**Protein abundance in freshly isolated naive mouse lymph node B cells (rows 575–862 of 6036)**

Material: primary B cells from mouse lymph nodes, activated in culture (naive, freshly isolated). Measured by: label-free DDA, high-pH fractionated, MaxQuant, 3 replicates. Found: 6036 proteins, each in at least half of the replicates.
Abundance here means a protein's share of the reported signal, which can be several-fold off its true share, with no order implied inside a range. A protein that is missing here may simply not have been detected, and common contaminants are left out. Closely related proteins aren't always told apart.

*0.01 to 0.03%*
Acap1 (Arf-GAP with coiled-coil, ANK repeat and PH domain-containing protein 1); Acot2 (Acyl-coenzyme A thioesterase 2, mitochondrial); Actl6a (Actin-like protein 6A); Adsl (Adenylosuccinate lyase); Ago2 (Protein argonaute-2); Aifm1 (Apoptosis-inducing factor 1, mitochondrial); Ak2 (Adenylate kinase 2, mitochondrial); Akap13 (A-kinase anchor protein 13); Akr1a1 (Aldo-keto reductase family 1 member A1); Ap1g1 (AP-1 complex subunit gamma-1); Ap1m1 (AP-1 complex subunit mu-1); Ap2a1 (AP-2 complex subunit alpha-1); Ap3b1 (AP-3 complex subunit beta-1); Arap1 (Arf-GAP with Rho-GAP domain, ANK repeat and PH domain-containing protein 1); Arcn1 (Coatomer subunit delta); Arhgap17 (Rho GTPase-activating protein 17); Arhgef6 (Rho guanine nucleotide exchange factor 6); Arid1a (AT-rich interactive domain-containing protein 1A); Arpc5 (Actin-related protein 2/3 complex subunit 5); Atp1a1 (Sodium/potassium-transporting ATPase subunit alpha-1); Atp5pb (ATP synthase peripheral stalk subunit b, mitochondrial); Atp6v1a (V-type proton ATPase catalytic subunit A); Bclaf1 (Bcl-2-associated transcription factor 1); Bin2 (Bridging integrator 2); Brd4 (Bromodomain-containing protein 4); Bub3 (Mitotic checkpoint protein BUB3); Bzw1 (eIF5-mimic protein 2); Cad (Multifunctional protein CAD); Camk2d (Calcium/calmodulin-dependent protein kinase type II subunit delta).
Casq1 (Calsequestrin-1); Cast (Calpastatin); Cbr1 (Carbonyl reductase [NADPH] 1); Cbx1 (Chromobox protein homolog 1); Cd180 (CD180 antigen); Cd2ap (CD2-associated protein); Cd79a (B-cell antigen receptor complex-associated protein alpha chain); Cd79b (B-cell antigen receptor complex-associated protein beta chain); Cdc37 (Hsp90 co-chaperone Cdc37); Chordc1 (Cysteine and histidine-rich domain-containing protein 1); Chtop (Chromatin target of PRMT1 protein); Clint1 (Clathrin interactor 1); Clta (Clathrin light chain A); Cmtr1 (Cap-specific mRNA (nucleoside-2'-O-)-methyltransferase 1); Cndp2 (Cytosolic non-specific dipeptidase); Cnn3 (Calponin-3); Cnot1 (CCR4-NOT transcription complex subunit 1); Copb2 (Coatomer subunit beta'); Copg1 (Coatomer subunit gamma-1); Cox6b1 (Cytochrome c oxidase subunit 6B1); Cpne1 (Copine-1); Cpsf2 (Cleavage and polyadenylation specificity factor subunit 2); Cpsf3 (Cleavage and polyadenylation specificity factor subunit 3); Cpsf6 (Cleavage and polyadenylation specificity factor subunit 6); Cpt1a (Carnitine O-palmitoyltransferase 1, liver isoform); Crlf3 (Cytokine receptor-like factor 3); Csrp1 (Cysteine and glycine-rich protein 1); Ctss (Cathepsin S); Cyb5r3 (NADH-cytochrome b5 reductase 3).
Cyc1 (Cytochrome c1, heme protein, mitochondrial); Dazap1 (DAZ-associated protein 1); Dbi (Acyl-CoA-binding protein); Dctn1 (Dynactin subunit 1); Dctn2 (Dynactin subunit 2); Ddost (Dolichyl-diphosphooligosaccharide--protein glycosyltransferase 48 kDa subunit); Ddt (D-dopachrome decarboxylase); Ddx23 (Probable ATP-dependent RNA helicase DDX23); Dffa (DNA fragmentation factor subunit alpha); Dis3 (Exosome complex exonuclease RRP44); Dlat (Dihydrolipoyllysine-residue acetyltransferase component of pyruvate dehydrogenase complex, mitochondrial); Dlst (Dihydrolipoyllysine-residue succinyltransferase component of 2-oxoglutarate dehydrogenase complex, mitochondrial); Dnajc13 (DnaJ heat shock protein family (Hsp40) member C13); Dnpep (Aspartyl aminopeptidase); Dock10 (Dedicator of cytokinesis protein 10); Dsp (Desmoplakin); Ehd1 (EH domain-containing protein 1); Eif2s2 (Eukaryotic translation initiation factor 2 subunit 2); Eif3c (Eukaryotic translation initiation factor 3 subunit C); Eif3e (Eukaryotic translation initiation factor 3 subunit E); Eif3l (Eukaryotic translation initiation factor 3 subunit L); Eif4a2 (Eukaryotic initiation factor 4A-II); Eif4g1 (Eukaryotic translation initiation factor 4 gamma 1); Erh (Enhancer of rudimentary homolog); Erp29 (Endoplasmic reticulum resident protein 29); Erp44 (Endoplasmic reticulum resident protein 44); Evl (Ena/VASP-like protein); Farsb (Phenylalanine--tRNA ligase beta subunit); Fasn (Fatty acid synthase).
Fcrla (Fc receptor-like A); Fen1 (Flap endonuclease 1); Fkbp3 (Peptidyl-prolyl cis-trans isomerase FKBP3); G6pdx (Glucose-6-phosphate 1-dehydrogenase X); Gart (Trifunctional purine biosynthetic protein adenosine-3); Gatd3 (Glutamine amidotransferase-like class 1 domain-containing protein 3, mitochondrial); Gcn1 (Stalled ribosome sensor GCN1); Gimap9 (GTPase IMAP family member 9); Git2 (ARF GTPase-activating protein GIT2); Got1 (Aspartate aminotransferase, cytoplasmic); Grhpr (Glyoxylate reductase/hydroxypyruvate reductase); Grk2 (Beta-adrenergic receptor kinase 1); Hars1 (Histidine--tRNA ligase, cytoplasmic); Hint1 (Adenosine 5'-monophosphoramidase HINT1); Hip1r (Huntingtin-interacting protein 1-related protein); Hprt1 (Hypoxanthine-guanine phosphoribosyltransferase); Hvcn1 (Voltage-gated hydrogen channel 1); Hyou1 (Hypoxia up-regulated protein 1); Idh2 (Isocitrate dehydrogenase [NADP], mitochondrial); Idh3a (Isocitrate dehydrogenase [NAD] subunit alpha, mitochondrial); Ik (Protein Red); Ilf2 (Interleukin enhancer-binding factor 2); Ivd (Isovaleryl-CoA dehydrogenase, mitochondrial); Kars1 (Lysine--tRNA ligase); Kif5b (Kinesin-1 heavy chain); Letm1 (Mitochondrial proton/calcium exchanger protein); Lnpep (Leucyl-cystinyl aminopeptidase); Lpxn (Leupaxin); Lrrfip1 (Leucine-rich repeat flightless-interacting protein 1).
Lypla2 (Acyl-protein thioesterase 2); M6pr (Cation-dependent mannose-6-phosphate receptor); Magoh/Magohb (Protein mago nashi homolog); Map2k1 (Dual specificity mitogen-activated protein kinase kinase 1); Mapk1 (Mitogen-activated protein kinase 1); Mars1 (Methionine--tRNA ligase, cytoplasmic); Mat2a (S-adenosylmethionine synthase isoform type-2); Mbnl1 (Muscleblind-like protein 1); Me2 (NAD-dependent malic enzyme, mitochondrial); Mical1 ([F-actin]-monooxygenase MICAL1); Mtap (S-methyl-5'-thioadenosine phosphorylase); Mtch2 (Mitochondrial carrier homolog 2); Mtdh (Protein LYRIC); Mtrex (Exosome RNA helicase MTR4); Myh14 (Myosin-14); Myo18a (Unconventional myosin-XVIIIa); Myo1e (Unconventional myosin-Ie); Nans (N-acetylneuraminate-9-phosphate synthase); Nap1l1 (Nucleosome assembly protein 1-like 1); Ncbp1 (Nuclear cap-binding protein subunit 1); Ncf1 (Neutrophil cytosol factor 1); Ncf4 (Neutrophil cytosol factor 4); Ndufa4 (Cytochrome c oxidase subunit NDUFA4); Ndufv1 (NADH dehydrogenase [ubiquinone] flavoprotein 1, mitochondrial); Nfkb1 (Nuclear factor NF-kappa-B p105 subunit); Nfkb2 (Nuclear factor NF-kappa-B p100 subunit); Nherf1 (Na(+)/H(+) exchange regulatory cofactor NHE-RF1); Nme2 (Nucleoside diphosphate kinase B); Nop10 (H/ACA ribonucleoprotein complex subunit 3).
Npepps (Puromycin-sensitive aminopeptidase); Nucks1 (Nuclear ubiquitous casein and cyclin-dependent kinase substrate 1); Nudt21 (Cleavage and polyadenylation specificity factor subunit 5); Nup85 (Nuclear pore complex protein Nup85); Nup93 (Nuclear pore complex protein Nup93); Oat (Ornithine aminotransferase, mitochondrial); Ostf1 (Osteoclast-stimulating factor 1); Otub1 (Ubiquitin thioesterase OTUB1); Pafah1b1 (Platelet-activating factor acetylhydrolase IB subunit beta); Pafah1b3 (Platelet-activating factor acetylhydrolase IB subunit alpha1); Parp3 (Protein mono-ADP-ribosyltransferase PARP3); Pcbp1 (Poly(rC)-binding protein 1); Pck2 (Phosphoenolpyruvate carboxykinase [GTP], mitochondrial); Pdcd10 (Programmed cell death protein 10); Pdha1 (Pyruvate dehydrogenase E1 component subunit alpha, somatic form, mitochondrial); Pdhb (Pyruvate dehydrogenase E1 component subunit beta, mitochondrial); Pdia6 (Protein disulfide-isomerase A6); Pfkl (ATP-dependent 6-phosphofructokinase, liver type); Pgls (6-phosphogluconolactonase); Pik3ap1 (Phosphoinositide 3-kinase adapter protein 1); Plaa (Phospholipase A-2-activating protein); Plek (Pleckstrin); Plrg1 (Pleiotropic regulator 1); Pold1 (DNA polymerase delta catalytic subunit); Poldip3 (Polymerase delta-interacting protein 3); Ppm1g (Protein phosphatase 1G); Ppp1r12a (Protein phosphatase 1 regulatory subunit 12A); Ppp2ca (Serine/threonine-protein phosphatase 2A catalytic subunit alpha isoform); Ppp3ca (Protein phosphatase 3 catalytic subunit alpha).
Prep (Prolyl endopeptidase); Prkcd (Protein kinase C delta type); Prkd2 (Serine/threonine-protein kinase D2); Prpf31 (U4/U6 small nuclear ribonucleoprotein Prp31); Prpf40a (Pre-mRNA-processing factor 40 homolog A); Prpsap2 (Phosphoribosyl pyrophosphate synthase-associated protein 2); Psma2 (Proteasome subunit alpha type-2); Psma5 (Proteasome subunit alpha type-5); Psmb1 (Proteasome subunit beta type-1); Psmb10 (Proteasome subunit beta type-10); Psmb2 (Proteasome subunit beta type-2); Psmb4 (Proteasome subunit beta type-4); Psmc1 (26S proteasome regulatory subunit 4); Psmc3 (26S proteasome regulatory subunit 6A); Psmc5 (26S proteasome regulatory subunit 8); Psmd12 (26S proteasome non-ATPase regulatory subunit 12); Psmd13 (26S proteasome non-ATPase regulatory subunit 13); Psmd5 (26S proteasome non-ATPase regulatory subunit 5); Psmd6 (26S proteasome non-ATPase regulatory subunit 6); Pspc1 (Paraspeckle component 1); Ptbp1 (Polypyrimidine tract-binding protein 1); Ptpa (Serine/threonine-protein phosphatase 2A activator); Ptpn1 (Tyrosine-protein phosphatase non-receptor type 1); Pygb (Glycogen phosphorylase, brain form); Rab1a (Ras-related protein Rab-1A); Rab2a (Ras-related protein Rab-2A); Rab6a (Ras-related protein Rab-6A); Rasa3 (Ras GTPase-activating protein 3); Rbm25 (RNA-binding protein 25).
Rbm3 (RNA-binding protein 3); Rbm39 (RNA-binding protein 39); Rbm8a (RNA-binding protein 8A); Rcsd1 (CapZ-interacting protein); Rel (Proto-oncogene c-Rel); Rnf181 (E3 ubiquitin-protein ligase RNF181); Rpa1 (Replication protein A 70 kDa DNA-binding subunit); Rpl13a (Large ribosomal subunit protein uL13); Rpl15 (Large ribosomal subunit protein eL15); Rpl18a (Large ribosomal subunit protein eL20); Rpl19 (Large ribosomal subunit protein eL19); Rpl21 (Large ribosomal subunit protein eL21); Rpl22 (Large ribosomal subunit protein eL22); Rpl23 (Large ribosomal subunit protein uL14); Rpl23a (Large ribosomal subunit protein uL23); Rpl24 (Large ribosomal subunit protein eL24); Rpl26 (Large ribosomal subunit protein uL24); Rpl27a (Large ribosomal subunit protein uL15); Rpl32 (Large ribosomal subunit protein eL32); Rpl37a (Large ribosomal subunit protein eL43); Rpl38 (Large ribosomal subunit protein eL38); Rpl7 (Large ribosomal subunit protein uL30); Rps10 (Small ribosomal subunit protein eS10); Rps27 (Small ribosomal subunit protein eS27); Rps28 (Small ribosomal subunit protein eS28); Rps6ka3 (Ribosomal protein S6 kinase alpha-3); Rps7 (Small ribosomal subunit protein eS7); Rsl1d1 (Ribosomal L1 domain-containing protein 1); Safb (Scaffold attachment factor B1).
Safb2 (Scaffold attachment factor B2); Sap18 (Histone deacetylase complex subunit SAP18); Sars1 (Serine--tRNA ligase, cytoplasmic); Sart1 (U4/U6.U5 tri-snRNP-associated protein 1); Sdhb (Succinate dehydrogenase [ubiquinone] iron-sulfur subunit, mitochondrial); Sec31a (Protein transport protein Sec31A); Selenoh (Selenoprotein H); Septin7 (Septin-7); Sf1 (Splicing factor 1); Sfxn3 (Sideroflexin-3); Shmt2 (Serine hydroxymethyltransferase, mitochondrial); Sin3a (Paired amphipathic helix protein Sin3a); Smu1 (WD40 repeat-containing protein SMU1); Snrnp40 (U5 small nuclear ribonucleoprotein 40 kDa protein); Snrpa1 (U2 small nuclear ribonucleoprotein A'); Snw1 (SNW domain-containing protein 1); Snx12 (Sorting nexin-12); Snx6 (Sorting nexin-6); Son (Protein SON); Sorl1 (Sortilin-related receptor); Spcs2 (Signal peptidase complex subunit 2); Stat3 (Signal transducer and activator of transcription 3); Stk24 (Serine/threonine-protein kinase 24); Strn (Striatin); Suclg1 (Succinate--CoA ligase [ADP/GDP-forming] subunit alpha, mitochondrial); Suclg2 (Succinate--CoA ligase [GDP-forming] subunit beta, mitochondrial); Sumo1 (Small ubiquitin-related modifier 1); Supt6h (Transcription elongation factor SPT6); Sympk (Symplekin).
Taf15 (TAF15 RNA polymerase II, TATA box binding protein (TBP)-associated factor); Tbk1 (Serine/threonine-protein kinase TBK1); Tfam (Transcription factor A, mitochondrial); Thop1 (Thimet oligopeptidase); Thumpd1 (THUMP domain-containing protein 1); Tmed10 (Transmembrane emp24 domain-containing protein 10); Tomm34 (Mitochondrial import receptor subunit TOM34); Tor1aip1 (Torsin-1A-interacting protein 1); Tsn (Translin); Txn (Thioredoxin); Uba6 (Ubiquitin-like modifier-activating enzyme 6); Ublcp1 (Ubiquitin-like domain-containing CTD phosphatase 1); Uchl3/Uchl4 (Ubiquitin carboxyl-terminal hydrolase isozyme L3); Upf1 (Regulator of nonsense transcripts 1); Uqcrfs1 (Cytochrome b-c1 complex subunit Rieske, mitochondrial); Usp14 (Ubiquitin carboxyl-terminal hydrolase 14); Vapa (Vesicle-associated membrane protein-associated protein A); Vdac3 (Non-selective voltage-gated ion channel VDAC3); Vps35 (Vacuolar protein sorting-associated protein 35); Vrk1 (Serine/threonine-protein kinase VRK1); Wars1 (Tryptophan--tRNA ligase, cytoplasmic); Was (Actin nucleation-promoting factor WAS); Xrn2 (5'-3' exoribonuclease 2); Ywhag (14-3-3 protein gamma); Ywhaq (14-3-3 protein theta); Znf207 (BUB3-interacting and GLEBS motif-containing protein ZNF207); Znf22 (Zinc finger protein 22).